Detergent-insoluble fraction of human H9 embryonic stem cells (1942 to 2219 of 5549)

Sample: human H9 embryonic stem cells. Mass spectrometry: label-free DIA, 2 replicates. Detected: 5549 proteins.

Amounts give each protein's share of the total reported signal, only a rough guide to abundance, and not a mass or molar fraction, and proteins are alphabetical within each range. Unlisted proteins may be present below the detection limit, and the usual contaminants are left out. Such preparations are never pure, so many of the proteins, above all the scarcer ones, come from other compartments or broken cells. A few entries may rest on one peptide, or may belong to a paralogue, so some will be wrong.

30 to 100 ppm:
- ABCF3 – ATP-binding cassette sub-family F member 3
- ACAD8 – Isobutyryl-CoA dehydrogenase, mitochondrial; annotated in: mitochondrion
- ACAT2 – Acetyl-CoA acetyltransferase, cytosolic; annotated in: cytoplasm and cytosol
- ACO1 – Cytoplasmic aconitate hydratase; annotated in: cytoplasm and cytosol
- ACSL3 – Fatty acid CoA ligase Acsl3; annotated in: mitochondrion and peroxisome
- ADD1 – Alpha-adducin; annotated in: cytoplasm and cytoskeleton
- AFF1 – AF4/FMR2 family member 1; annotated in: nucleus
- AFF4 – AF4/FMR2 family member 4; annotated in: nucleus and chromosome
- AGPAT5 – 1-acyl-sn-glycerol-3-phosphate acyltransferase epsilon; annotated in: endoplasmic reticulum and nucleus
- AHDC1 – Transcription factor Gibbin; annotated in: nucleus and chromosome
- AKAP12 – A-kinase anchor protein 12; annotated in: cytoplasm and cell cortex
- ALDH16A1 – Aldehyde dehydrogenase family 16 member A1
- ALG2 – Alpha-1,3/1,6-mannosyltransferase ALG2; annotated in: endoplasmic reticulum
- ANAPC1 – Anaphase-promoting complex subunit 1
- ANOS1 – Anosmin-1; annotated in: cell membrane and secreted
- ANXA7 – Annexin A7
- AP1B1 – AP-1 complex subunit beta-1; annotated in: Golgi and cytoplasmic vesicle
- APOO – MICOS complex subunit MIC26; annotated in: mitochondrion and secreted
- ARGLU1 – Arginine and glutamate-rich protein 1; annotated in: nucleus and chromosome
- ARHGAP17 – Rho GTPase-activating protein 17; annotated in: membrane and cytoplasm
- ARID2 – AT-rich interactive domain-containing protein 2; annotated in: nucleus
- ARL1 – ADP-ribosylation factor-like protein 1; annotated in: Golgi and membrane
- ARL6IP4 – ADP-ribosylation factor-like protein 6-interacting protein 4; annotated in: nucleus and nucleolus
- ARPC2 – Actin-related protein 2/3 complex subunit 2; annotated in: cytoplasm and cytoskeleton
- ATL2 – Atlastin-2; annotated in: endoplasmic reticulum
- ATP13A1 – Endoplasmic reticulum transmembrane helix translocase; annotated in: endoplasmic reticulum
- ATP5IF1 – ATPase inhibitor, mitochondrial; annotated in: mitochondrion
- ATP5MF – ATP synthase F(0) complex subunit f, mitochondrial; annotated in: mitochondrion
- ATP5MJ – ATP synthase F(0) complex subunit j, mitochondrial; annotated in: mitochondrion
- ATP6AP2 – Renin receptor; annotated in: endoplasmic reticulum and lysosome
- BAIAP2L1 – BAR/IMD domain-containing adapter protein 2-like 1; annotated in: cytoplasm and cytoskeleton
- BCKDHB – 2-oxoisovalerate dehydrogenase subunit beta, mitochondrial; annotated in: mitochondrion
- BUB3 – Mitotic checkpoint protein BUB3; annotated in: nucleus and chromosome
- C19orf53 – Leydig cell tumor 10 kDa protein homolog
- CAP1 – Adenylyl cyclase-associated protein 1; annotated in: cell membrane
- CAPG – Macrophage-capping protein; annotated in: nucleus and cytoplasm
- CAPN1 – Calpain-1 catalytic subunit; annotated in: cytoplasm and cell membrane
- CAPNS1 – Calpain small subunit 1; annotated in: cytoplasm and cell membrane
- CCDC134 – Coiled-coil domain-containing protein 134; annotated in: endoplasmic reticulum and secreted
- CCDC77 – Coiled-coil domain-containing protein 77
- CCNB1 – G2/mitotic-specific cyclin-B1; annotated in: cytoplasm and nucleus
- CCZ1B/CCZ1 – Vacuolar fusion protein CCZ1 homolog B; annotated in: lysosome
- CD2AP – CD2-associated protein; annotated in: cytoplasm and cytoskeleton
- CD320 – CD320 antigen; annotated in: cell membrane
- CD59 – CD59 glycoprotein; annotated in: cell membrane and secreted
- CDV3 – Protein CDV3 homolog; annotated in: cytoplasm
- CEP131 – Centrosomal protein of 131 kDa; annotated in: cytoplasm and cytoskeleton
- CEP170 – Centrosomal protein of 170 kDa; annotated in: cytoplasm and cytoskeleton
- CERS2 – Ceramide synthase 2; annotated in: endoplasmic reticulum
- CHCHD2 – Coiled-coil-helix-coiled-coil-helix domain-containing protein 2; annotated in: nucleus and mitochondrion
- CHD8 – Chromodomain-helicase-DNA-binding protein 8; annotated in: nucleus
- CHMP1A – Charged multivesicular body protein 1a; annotated in: cytoplasm and endosome membrane
- CHMP2A – Charged multivesicular body protein 2a; annotated in: late endosome membrane and nucleus
- CIT – Citron Rho-interacting kinase; annotated in: cytoplasm
- CLASP1 – CLIP-associating protein 1; annotated in: cytoplasm and cytoskeleton
- CNP – 2',3'-cyclic-nucleotide 3'-phosphodiesterase; annotated in: membrane and melanosome
- COA6 – Cytochrome c oxidase assembly factor 6 homolog; annotated in: mitochondrion
- COL4A2 – Collagen alpha-2(IV) chain; annotated in: secreted and extracellular space
- COPG2 – Coatomer subunit gamma-2; annotated in: cytoplasm and cytosol
- COPS4 – COP9 signalosome complex subunit 4; annotated in: cytoplasm and nucleus
- COPS8 – COP9 signalosome complex subunit 8; annotated in: cytoplasm and nucleus
- CPSF3 – Cleavage and polyadenylation specificity factor subunit 3; annotated in: nucleus
- CRKL – Crk-like protein
- CRMP1 – Dihydropyrimidinase-related protein 1; annotated in: cytoplasm and cytoskeleton
- CSTF1 – Cleavage stimulation factor subunit 1; annotated in: nucleus
- CTSL – Procathepsin L; annotated in: lysosome and apical cell membrane
- CTU2 – Cytoplasmic tRNA 2-thiolation protein 2; annotated in: cytoplasm
- CYB5A – Cytochrome b5; annotated in: endoplasmic reticulum and microsome membrane
- CYCS – Cytochrome c; annotated in: mitochondrion
- DAD1 – Dolichyl-diphosphooligosaccharide--protein glycosyltransferase subunit DAD1; annotated in: endoplasmic reticulum
- DBNL – Drebrin-like protein; annotated in: cytoplasm and cytoskeleton
- DBT – Lipoamide acyltransferase component of branched-chain alpha-keto acid dehydrogenase complex, mitochondrial; annotated in: mitochondrion
- DFFA – DNA fragmentation factor subunit alpha; annotated in: cytoplasm
- DIPK2A – Divergent protein kinase domain 2A; annotated in: cytoplasmic vesicle and copi-coated vesicle
- DNAJB11 – DnaJ homolog subfamily B member 11; annotated in: endoplasmic reticulum
- DNAJB4 – DnaJ homolog subfamily B member 4; annotated in: cytoplasm and cell membrane
- DNAJC3 – DnaJ homolog subfamily C member 3; annotated in: endoplasmic reticulum
- DYNLRB1 – Dynein light chain roadblock-type 1; annotated in: cytoplasm and cytoskeleton
- ECI1 – Enoyl-CoA delta isomerase 1, mitochondrial; annotated in: mitochondrion
- EDC3 – Enhancer of mRNA-decapping protein 3; annotated in: cytoplasm and p-body
- EHD4 – EH domain-containing protein 4; annotated in: early endosome membrane and recycling endosome membrane
- EMC10 – ER membrane protein complex subunit 10; annotated in: endoplasmic reticulum and secreted
- EMC7 – Endoplasmic reticulum membrane protein complex subunit 7; annotated in: endoplasmic reticulum
- EML4 – Echinoderm microtubule-associated protein-like 4; annotated in: cytoplasm and cytoskeleton
- EP400 – E1A-binding protein p400; annotated in: nucleus
- ERBB2 – Receptor tyrosine-protein kinase erbB-2; annotated in: cell membrane and cell projection
- ERLIN1 – Erlin-1; annotated in: endoplasmic reticulum
- ESRP2 – Epithelial splicing regulatory protein 2; annotated in: nucleus
- ESS2 – Splicing factor ESS-2 homolog; annotated in: nucleus
- EXOSC2 – Exosome complex component RRP4; annotated in: cytoplasm and nucleus
- FADS1 – Acyl-CoA (8-3)-desaturase; annotated in: endoplasmic reticulum and mitochondrion
- FAM133B/FAM133A – Protein FAM133B
- FAM32A – Protein FAM32A; annotated in: nucleus
- FAM3C – Protein FAM3C; annotated in: secreted and cytoplasmic vesicle
- FAR1 – Fatty acyl-CoA reductase 1; annotated in: peroxisome
- FBXW11 – F-box/WD repeat-containing protein 11; annotated in: cytoplasm and nucleus
- FLT1 – Vascular endothelial growth factor receptor 1; annotated in: cell membrane and endosome
- FOXK1 – Forkhead box protein K1; annotated in: nucleus and cytoplasm
- FOXK2 – Forkhead box protein K2; annotated in: nucleus and cytoplasm
- FYTTD1 – UAP56-interacting factor; annotated in: nucleus and nucleoplasm
- GIGYF1 – GRB10-interacting GYF protein 1
- GIGYF2 – GRB10-interacting GYF protein 2
- GIPC1 – PDZ domain-containing protein GIPC1; annotated in: cytoplasm and membrane
- GLI2 – Zinc finger protein GLI2; annotated in: nucleus and cytoplasm
- GLOD4 – Glyoxalase domain-containing protein 4; annotated in: mitochondrion
- GLRX5 – Glutaredoxin-related protein 5, mitochondrial; annotated in: mitochondrion
- GNAO1 – Guanine nucleotide-binding protein G(o) subunit alpha; annotated in: cell membrane and membrane
- GNL1 – Guanine nucleotide-binding protein-like 1
- GNL3L – Guanine nucleotide-binding protein-like 3-like protein; annotated in: nucleus and nucleolus
- GPX8 – Probable glutathione peroxidase 8; annotated in: membrane
- GRIPAP1 – GRIP1-associated protein 1; annotated in: early endosome membrane and recycling endosome membrane
- GRN – Progranulin; annotated in: secreted and lysosome
- GTF2F1 – General transcription factor IIF subunit 1; annotated in: nucleus
- GTF3C3 – General transcription factor 3C polypeptide 3; annotated in: nucleus
- GTF3C4 – General transcription factor 3C polypeptide 4; annotated in: nucleus
- GYS1 – Glycogen [starch] synthase, muscle
- HEXB – Beta-hexosaminidase subunit beta; annotated in: lysosome and cytoplasmic vesicle
- HMG20B – SWI/SNF-related matrix-associated actin-dependent regulator of chromatin subfamily E member 1-related; annotated in: nucleus and chromosome
- HNRNPLL – Heterogeneous nuclear ribonucleoprotein L-like
- HSPA2 – Heat shock-related 70 kDa protein 2; annotated in: cytoplasm and cytoskeleton
- HTATSF1 – 17S U2 SnRNP complex component HTATSF1; annotated in: nucleus and chromosome
- ILKAP – Integrin-linked kinase-associated serine/threonine phosphatase 2C; annotated in: cytoplasm
- INTS3 – Integrator complex subunit 3; annotated in: nucleus and cytoplasm
- IPO7 – Importin-7; annotated in: cytoplasm and nucleus
- JMJD1C – Probable JmjC domain-containing histone demethylation protein 2C; annotated in: nucleus
- KCMF1 – E3 ubiquitin-protein ligase KCMF1; annotated in: cytoplasm and late endosome
- KIF11 – Kinesin-like protein KIF11; annotated in: cytoplasm and cytoskeleton
- KMT2A – Histone-lysine N-methyltransferase 2A; annotated in: nucleus
- KMT2B – Histone-lysine N-methyltransferase 2B; annotated in: nucleus
- KYAT3 – Kynurenine--oxoglutarate transaminase 3
- LAMA5 – Laminin subunit alpha-5; annotated in: secreted and extracellular space
- LAMP1 – Lysosome-associated membrane glycoprotein 1; annotated in: lysosome and endosome membrane
- LEMD3 – Inner nuclear membrane protein Man1; annotated in: nucleus
- LIN7C – Protein lin-7 homolog C; annotated in: cell membrane and basolateral cell membrane
- LLGL1 – Lethal(2) giant larvae protein homolog 1; annotated in: early endosome membrane and Golgi
- LRP1 – Prolow-density lipoprotein receptor-related protein 1; annotated in: cell membrane and membrane
- MAFF – Transcription factor MafF; annotated in: nucleus
- MAP4K4 – Mitogen-activated protein kinase kinase kinase kinase 4; annotated in: cytoplasm
- MAP7D1 – MAP7 domain-containing protein 1; annotated in: cytoplasm and cytoskeleton
- MBD1 – Methyl-CpG-binding domain protein 1; annotated in: nucleus and chromosome
- MCU – Calcium uniporter protein, mitochondrial; annotated in: mitochondrion
- MFGE8 – Lactadherin; annotated in: membrane and secreted
- MMTAG2 – Multiple myeloma tumor-associated protein 2
- MRPL18 – Large ribosomal subunit protein uL18m; annotated in: mitochondrion
- MRPL21 – Large ribosomal subunit protein bL21m; annotated in: mitochondrion
- MRPL38 – Large ribosomal subunit protein mL38; annotated in: mitochondrion
- MRPL39 – Large ribosomal subunit protein mL39; annotated in: mitochondrion
- MRPL4 – Large ribosomal subunit protein uL4m; annotated in: mitochondrion
- MRPL43 – Large ribosomal subunit protein mL43; annotated in: mitochondrion
- MRPL51 – Large ribosomal subunit protein mL51; annotated in: mitochondrion
- MRPS11 – Small ribosomal subunit protein uS11m; annotated in: mitochondrion
- MYO18A – Unconventional myosin-XVIIIa; annotated in: Golgi and cytoplasm
- N4BP3 – NEDD4-binding protein 3; annotated in: cytoplasmic vesicle and cell projection
- NAA30 – N-alpha-acetyltransferase 30; annotated in: cytoplasm and nucleus
- NAA50 – N-alpha-acetyltransferase 50; annotated in: cytoplasm and nucleus
- NACC1 – Nucleus accumbens-associated protein 1; annotated in: nucleus and cytoplasm
- NAE1 – NEDD8-activating enzyme E1 regulatory subunit; annotated in: cell membrane
- NCBP2 – Nuclear cap-binding protein subunit 2; annotated in: nucleus and cytoplasm
- NCKAP1 – Nck-associated protein 1; annotated in: cell membrane and cell projection
- NDUFA10 – NADH dehydrogenase [ubiquinone] 1 alpha subcomplex subunit 10, mitochondrial; annotated in: mitochondrion
- NDUFA5 – NADH dehydrogenase [ubiquinone] 1 alpha subcomplex subunit 5; annotated in: mitochondrion
- NDUFS2 – NADH dehydrogenase [ubiquinone] iron-sulfur protein 2, mitochondrial; annotated in: mitochondrion
- NDUFS8 – NADH dehydrogenase [ubiquinone] iron-sulfur protein 8, mitochondrial; annotated in: mitochondrion
- NOL11 – Nucleolar protein 11; annotated in: nucleus and nucleolus
- NOMO1 – BOS complex subunit NOMO1; annotated in: endoplasmic reticulum
- NSD2 – Histone-lysine N-methyltransferase NSD2; annotated in: nucleus and chromosome
- NSD3 – Histone-lysine N-methyltransferase NSD3; annotated in: nucleus and chromosome
- NSF – Vesicle-fusing ATPase; annotated in: cytoplasm
- NSUN5 – 28S rRNA (cytosine-C(5))-methyltransferase; annotated in: nucleus and nucleolus
- NUBP2 – Cytosolic Fe-S cluster assembly factor NUBP2; annotated in: nucleus and cytoplasm
- NUFIP2 – FMR1-interacting protein NUFIP2; annotated in: nucleus and cytoplasm
- NUP133 – Nuclear pore complex protein Nup133; annotated in: nucleus and nuclear pore complex
- OCLN – Occludin; annotated in: cell membrane and cell junction
- OGT – UDP-N-acetylglucosamine--peptide N-acetylglucosaminyltransferase 110 kDa subunit; annotated in: nucleus and cytoplasm
- ORC3 – Origin recognition complex subunit 3; annotated in: nucleus and chromosome
- PAK2 – Serine/threonine-protein kinase PAK 2; annotated in: cytoplasm and nucleus
- PAPSS2 – Bifunctional 3'-phosphoadenosine 5'-phosphosulfate synthase 2
- PAXX – Protein PAXX; annotated in: nucleus and chromosome
- PBXIP1 – Pre-B-cell leukemia transcription factor-interacting protein 1; annotated in: cytoplasm and cytoskeleton
- PDXDC1 – Pyridoxal-dependent decarboxylase domain-containing protein 1
- PDZD4 – PDZ domain-containing protein 4; annotated in: cytoplasm and cell cortex
- PFDN6 – Prefoldin subunit 6
- PFKM – ATP-dependent 6-phosphofructokinase, muscle type; annotated in: cytoplasm
- PIK3C2A – Phosphatidylinositol 4-phosphate 3-kinase C2 domain-containing subunit alpha; annotated in: cell membrane and cytoplasmic vesicle
- PIP5K1A – Phosphatidylinositol 4-phosphate 5-kinase type-1 alpha; annotated in: cell membrane and cytoplasm
- PKP2 – Plakophilin-2; annotated in: nucleus and cell junction
- PLCG1 – 1-phosphatidylinositol 4,5-bisphosphate phosphodiesterase gamma-1; annotated in: cell projection and lamellipodium
- PLEKHA6 – Pleckstrin homology domain-containing family A member 6
- PLEKHA7 – Pleckstrin homology domain-containing family A member 7; annotated in: cell junction and adherens junction
- PLXNA1 – Plexin-A1; annotated in: cell membrane
- PMPCB – Mitochondrial-processing peptidase subunit beta; annotated in: mitochondrion
- POLR2E – DNA-directed RNA polymerases I, II, and III subunit RPABC1; annotated in: nucleus and nucleolus
- POLR2I – DNA-directed RNA polymerase II subunit RPB9; annotated in: nucleus and nucleolus
- POP1 – Ribonucleases P/MRP protein subunit POP1; annotated in: nucleus and nucleolus
- POP5 – Ribonuclease P/MRP protein subunit POP5; annotated in: nucleus and nucleolus
- PPID – Peptidyl-prolyl cis-trans isomerase D; annotated in: cytoplasm and nucleus
- PPIL2 – RING-type E3 ubiquitin-protein ligase PPIL2; annotated in: nucleus
- PPP4R2 – Serine/threonine-protein phosphatase 4 regulatory subunit 2; annotated in: cytoplasm and cytoskeleton
- PPWD1 – Peptidylprolyl isomerase domain and WD repeat-containing protein 1; annotated in: nucleus
- PRRC2A – Protein PRRC2A; annotated in: cytoplasm and nucleus
- PSMB2 – Proteasome subunit beta type-2; annotated in: cytoplasm and nucleus
- PSMD13 – 26S proteasome non-ATPase regulatory subunit 13
- PSMD9 – 26S proteasome non-ATPase regulatory subunit 9
- PSRC1 – Proline/serine-rich coiled-coil protein 1; annotated in: cytoplasm and cytoskeleton
- PUM2 – Pumilio homolog 2; annotated in: cytoplasm and cytoplasmic granule
- RAB3GAP2 – Rab3 GTPase-activating protein non-catalytic subunit; annotated in: cytoplasm and endoplasmic reticulum
- RAB5C – Ras-related protein Rab-5C; annotated in: cell membrane and early endosome membrane
- RBM12 – RNA-binding protein 12; annotated in: nucleus
- RBM15B – Putative RNA-binding protein 15B; annotated in: nucleus and nucleoplasm
- RHOT2 – Mitochondrial Rho GTPase 2; annotated in: mitochondrion
- RING1 – E3 ubiquitin-protein ligase RING1; annotated in: nucleus
- RNASEH2C – Ribonuclease H2 subunit C; annotated in: nucleus
- RNF113A – E3 ubiquitin-protein ligase RNF113A; annotated in: nucleus
- RPS23 – Small ribosomal subunit protein uS12; annotated in: cytoplasm and cytosol
- RYBP – RING1 and YY1-binding protein; annotated in: nucleus and cytoplasm
- S100A13 – Protein S100-A13; annotated in: cytoplasm and secreted
- SCAF1 – Splicing factor, arginine/serine-rich 19; annotated in: nucleus
- SCAF11 – Protein SCAF11; annotated in: nucleus
- SCRN1 – Secernin-1; annotated in: cytoplasm
- SDC2 – Syndecan-2; annotated in: membrane
- SEC23B – Protein transport protein Sec23B; annotated in: cytoplasmic vesicle and copii-coated vesicle membrane
- SEC63 – Translocation protein SEC63 homolog; annotated in: endoplasmic reticulum
- SEPTIN7 – Septin-7; annotated in: cytoplasm and chromosome
- SH3PXD2B – SH3 and PX domain-containing protein 2B; annotated in: cytoplasm and cell projection
- SMARCAD1 – SWI/SNF-related matrix-associated actin-dependent regulator of chromatin subfamily A containing DEAD/H box 1; annotated in: nucleus and chromosome
- SNAP23 – Synaptosomal-associated protein 23; annotated in: cell membrane and synapse
- SNRPD3 – Small nuclear ribonucleoprotein Sm D3; annotated in: cytoplasm and cytosol
- SNRPG – Small nuclear ribonucleoprotein G; annotated in: cytoplasm and cytosol
- SNX27 – Sorting nexin-27; annotated in: early endosome membrane and cytoplasm
- SPARC – SPARC; annotated in: secreted and extracellular space
- SPDL1 – Protein Spindly; annotated in: cytoplasm and cytoskeleton
- SRBD1 – S1 RNA-binding domain-containing protein 1
- SRP54 – Signal recognition particle subunit SRP54; annotated in: nucleus and cytoplasm
- SRP72 – Signal recognition particle subunit SRP72; annotated in: cytoplasm and endoplasmic reticulum
- SRPK2 – SRSF protein kinase 2; annotated in: cytoplasm and nucleus
- SSR1 – Translocon-associated protein subunit alpha; annotated in: endoplasmic reticulum
- STOM – Stomatin; annotated in: cell membrane and cytoplasm
- STRN4 – Striatin-4; annotated in: cytoplasm
- STX5 – Syntaxin-5; annotated in: endoplasmic reticulum and Golgi
- SUPV3L1 – ATP-dependent RNA helicase SUPV3L1, mitochondrial; annotated in: nucleus and mitochondrion
- SUV39H1 – Histone-lysine N-methyltransferase SUV39H1; annotated in: nucleus and nucleoplasm
- SUV39H2 – Histone-lysine N-methyltransferase SUV39H2; annotated in: nucleus and chromosome
- SUZ12 – Polycomb protein SUZ12; annotated in: nucleus
- SWAP70 – Switch-associated protein 70; annotated in: cytoplasm and cell membrane
- SYMPK – Symplekin; annotated in: cytoplasm and cytoskeleton
- TBCB – Tubulin-folding cofactor B; annotated in: cytoplasm and cytoskeleton
- TGIF1 – Homeobox protein TGIF1; annotated in: nucleus
- TK1 – Thymidine kinase, cytosolic; annotated in: cytoplasm
- TMX2 – Thioredoxin-related transmembrane protein 2; annotated in: endoplasmic reticulum and mitochondrion
- TOLLIP – Toll-interacting protein; annotated in: cytoplasm and endosome
- TRMT2A – tRNA (uracil-5-)-methyltransferase homolog A; annotated in: cytoplasm and cytosol
- TSFM – Elongation factor Ts, mitochondrial; annotated in: mitochondrion
- TSR2 – Pre-rRNA-processing protein TSR2 homolog
- TWNK – Twinkle mtDNA helicase; annotated in: mitochondrion
- TXNDC17 – Thioredoxin domain-containing protein 17; annotated in: cytoplasm
- TYMS – Thymidylate synthase; annotated in: nucleus and cytoplasm
- UBA6 – Ubiquitin-like modifier-activating enzyme 6
- UBAC2 – Ubiquitin-associated domain-containing protein 2; annotated in: endoplasmic reticulum
- UBE2E3 – Ubiquitin-conjugating enzyme E2 E3; annotated in: nucleus and cytoplasm
- UBE2O – (E3-independent) E2 ubiquitin-conjugating enzyme; annotated in: cytoplasm and nucleus
- UBQLN1 – Ubiquilin-1; annotated in: cytoplasm and nucleus
- UBXN1 – UBX domain-containing protein 1; annotated in: cytoplasm
- UNC45A – Protein unc-45 homolog A; annotated in: cytoplasm and perinuclear region
- UPF3B – Regulator of nonsense transcripts 3B; annotated in: nucleus and cytoplasm
- UQCRQ – Cytochrome b-c1 complex subunit 8; annotated in: mitochondrion
- UROD – Uroporphyrinogen decarboxylase; annotated in: cytoplasm and cytosol
- USP42 – Ubiquitin carboxyl-terminal hydrolase 42
- USP48 – Ubiquitin carboxyl-terminal hydrolase 48; annotated in: cytoplasm and nucleus
- USP5 – Ubiquitin carboxyl-terminal hydrolase 5; annotated in: cytoplasm and stress granule
- VIL1 – Villin-1; annotated in: cytoplasm and cytoskeleton
- WDR55 – WD repeat-containing protein 55; annotated in: nucleus and nucleolus
- XPNPEP1 – Xaa-Pro aminopeptidase 1; annotated in: cytoplasm and cytosol
- YEATS4 – YEATS domain-containing protein 4; annotated in: nucleus
- ZNF143 – Zinc finger protein 143; annotated in: nucleus
- ZNF268 – Zinc finger protein 268; annotated in: nucleus and cytoplasm
- ZNF346 – Zinc finger protein 346; annotated in: nucleus and nucleolus
- ZNF813 – Zinc finger protein 813; annotated in: nucleus
- ZNF93 – Zinc finger protein 93; annotated in: nucleus